== Caenorhabditis elegans FHA domain-containing protein (slmp-1) ==

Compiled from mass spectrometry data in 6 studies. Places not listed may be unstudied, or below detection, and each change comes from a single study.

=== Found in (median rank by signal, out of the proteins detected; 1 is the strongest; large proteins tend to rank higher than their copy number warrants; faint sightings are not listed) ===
  whole animal  rank 2500 of 5000 (3 studies, 730 to 3200)
  whole organism  rank 3100 of 5200 (2 studies, 2500 to 3600)

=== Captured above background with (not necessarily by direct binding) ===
  UFD-3 TurboID pull-down vs no TurboID control, in streptavidin pull-downs from Caenorhabditis elegans worms: quantified only in UFD-3 TurboID (n=3)
  TurboID::PRG-1 pull-down vs TurboID::PIE-1 3'UTR control, in TurboID proximity-labelling pull-downs from adult Caenorhabditis elegans: 9.3-fold (n=3)